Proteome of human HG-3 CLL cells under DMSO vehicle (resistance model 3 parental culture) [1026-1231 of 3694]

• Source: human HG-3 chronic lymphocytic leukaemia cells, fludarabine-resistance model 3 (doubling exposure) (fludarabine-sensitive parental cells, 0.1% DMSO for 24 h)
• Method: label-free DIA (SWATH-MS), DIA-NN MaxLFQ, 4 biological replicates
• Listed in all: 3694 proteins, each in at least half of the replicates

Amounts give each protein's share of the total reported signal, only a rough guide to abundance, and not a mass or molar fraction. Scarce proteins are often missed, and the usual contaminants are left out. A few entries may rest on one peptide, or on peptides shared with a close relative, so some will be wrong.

1026. NHERF1: 0.022%
1027. SMC2: 0.022%
1028. RAB21: 0.022%
1029. FAH: 0.022%
1030. SRPRA: 0.022%
1031. SF3A2: 0.022%
1032. SF3B4: 0.022%
1033. CASP3: 0.022%
1034. SNX1: 0.022%
1035. LARP1: 0.022%
1036. DOCK2: 0.022%
1037. MAP2K1: 0.022%
1038. RRP15: 0.022%
1039. SH3BGRL: 0.022%
1040. TOMM34: 0.022%
1041. MRPL13: 0.022%
1042. SEC24C: 0.022%
1043. STK10: 0.022%
1044. COPE: 0.022%
1045. ADRM1: 0.022%
1046. ITPR1: 0.021%
1047. DHCR7: 0.021%
1048. CEPT1: 0.021%
1049. SMARCA5: 0.021%
1050. SCP2: 0.021%
1051. TIPRL: 0.021%
1052. PPP1R7: 0.021%
1053. GNB1: 0.021%
1054. FIP1L1: 0.021%
1055. RANGAP1: 0.021%
1056. RAD21: 0.021%
1057. IFI35: 0.021%
1058. TFAM: 0.021%
1059. POLR1C: 0.021%
1060. LARS1: 0.021%
1061. HCFC1: 0.021%
1062. ATP6V1E1: 0.021%
1063. SMC3: 0.021%
1064. NFKB1: 0.021%
1065. HEATR1: 0.021%
1066. PREP: 0.021%
1067. AKAP8L: 0.021%
1068. UMPS: 0.021%
1069. TRMT10C: 0.021%
1070. COPS4: 0.021%
1071. LSM7: 0.021%
1072. FKBP3: 0.021%
1073. ABCF3: 0.021%
1074. HMGN5: 0.021%
1075. STT3A: 0.021%
1076. NCF4: 0.021%
1077. NDUFA10: 0.021%
1078. DYNC1LI1: 0.021%
1079. DNAJC7: 0.021%
1080. MRPL58: 0.021%
1081. SACM1L: 0.02%
1082. RBM25: 0.02%
1083. SAMM50: 0.02%
1084. NCBP2: 0.02%
1085. SMC4: 0.02%
1086. ATP5PB: 0.02%
1087. GATM: 0.02%
1088. ME2: 0.02%
1089. PRMT1: 0.02%
1090. CAPNS1: 0.02%
1091. NUP88: 0.02%
1092. NAPG: 0.02%
1093. MTHFD1L: 0.02%
1094. PDE12: 0.02%
1095. AAMP: 0.02%
1096. PNN: 0.02%
1097. PCBD1: 0.02%
1098. ALDH6A1: 0.02%
1099. POLDIP2: 0.02%
1100. COPS8: 0.02%
1101. PFKM: 0.02%
1102. MRPL21: 0.02%
1103. PPP6R1: 0.02%
1104. SYPL1: 0.02%
1105. PLIN3: 0.02%
1106. ZPR1: 0.02%
1107. GPS1: 0.02%
1108. RBM12B: 0.02%
1109. PSMD8: 0.02%
1110. UBAP2L: 0.02%
1111. EIF5: 0.02%
1112. GRK2: 0.02%
1113. CARS1: 0.02%
1114. SRP72: 0.02%
1115. DNAJB1: 0.02%
1116. IDH2: 0.02%
1117. EBNA1BP2: 0.02%
1118. PRPF38B: 0.02%
1119. EIF3K: 0.019%
1120. DIS3: 0.019%
1121. TFG: 0.019%
1122. AQR: 0.019%
1123. CPNE1: 0.019%
1124. NDUFS2: 0.019%
1125. ARHGAP1: 0.019%
1126. SNRNP40: 0.019%
1127. ZNF3: 0.019%, found in 2 of 4
1128. PRDX4: 0.019%
1129. MCCC2: 0.019%
1130. LUC7L2: 0.019%
1131. UTP18: 0.019%
1132. SCCPDH: 0.019%
1133. IDI1: 0.019%
1134. FUBP3: 0.019%
1135. CKAP5: 0.019%
1136. PSMC5: 0.019%
1137. MRPS28: 0.019%
1138. GSDME: 0.019%
1139. GBE1: 0.019%
1140. USO1: 0.019%
1141. PPIH: 0.019%
1142. POLD2: 0.019%
1143. NDUFV1: 0.019%
1144. RAVER1: 0.019%
1145. ERO1A: 0.019%
1146. CBR1: 0.019%
1147. FRG1: 0.019%
1148. RDH11: 0.019%
1149. ACADVL: 0.019%
1150. SNX2: 0.019%
1151. COPS2: 0.019%
1152. BCAT2: 0.019%
1153. SQOR: 0.019%
1154. WDFY4: 0.019%
1155. MAP4K1: 0.019%
1156. NUDT3: 0.019%
1157. PLEC: 0.019%
1158. UBA3: 0.019%
1159. RAD50: 0.019%
1160. VBP1: 0.019%
1161. RUNX3: 0.019%
1162. HVCN1: 0.019%
1163. ENSA: 0.019%
1164. LIG1: 0.019%
1165. XPO5: 0.019%
1166. ERAP1: 0.019%
1167. CDK2: 0.019%
1168. PRKACA: 0.019%
1169. UBE2I: 0.019%
1170. ACTL6A: 0.019%
1171. SNX5: 0.019%
1172. EMD: 0.019%
1173. SLC25A12: 0.019%
1174. SLC25A10: 0.019%
1175. RAB9A: 0.019%
1176. SMN1: 0.019%
1177. RAC1: 0.018%
1178. SMARCA2: 0.018%
1179. VAPA: 0.018%
1180. WBP11: 0.018%
1181. NUDCD1: 0.018%
1182. MFAP1: 0.018%
1183. RBM39: 0.018%
1184. ADK: 0.018%
1185. LAMTOR5: 0.018%
1186. COX17: 0.018%
1187. MX2: 0.018%
1188. ATP1B3: 0.018%
1189. LAMTOR1: 0.018%
1190. QKI: 0.018%
1191. ANXA2: 0.018%
1192. PSPC1: 0.018%
1193. MMRN1: 0.018%
1194. SUMF2: 0.018%
1195. UGGT1: 0.018%
1196. DPM1: 0.018%
1197. SSB: 0.018%
1198. CDK5RAP3: 0.018%
1199. GSDMD: 0.018%
1200. USP3: 0.018%
1201. KIF2A: 0.018%
1202. RAB5C: 0.018%
1203. FKBP8: 0.018%
1204. RBM17: 0.018%
1205. PELP1: 0.018%
1206. LTA4H: 0.018%
1207. GCA: 0.018%
1208. TRIM25: 0.018%
1209. EXOSC4: 0.018%
1210. APPL1: 0.018%
1211. TIMM44: 0.018%
1212. THOP1: 0.018%
1213. RNPEP: 0.018%
1214. MIX23: 0.018%
1215. EMC1: 0.018%
1216. DAP3: 0.018%
1217. PDCD11: 0.017%
1218. DFFA: 0.017%
1219. ARL1: 0.017%
1220. DNM1L: 0.017%
1221. DNAJA1: 0.017%
1222. RFTN1: 0.017%
1223. FARSA: 0.017%
1224. SCFD1: 0.017%
1225. ELMO1: 0.017%
1226. JPT1: 0.017%
1227. LAS1L: 0.017%
1228. KTN1: 0.017%
1229. GPKOW: 0.017%
1230. TRIP10: 0.017%
1231. UBA2: 0.017%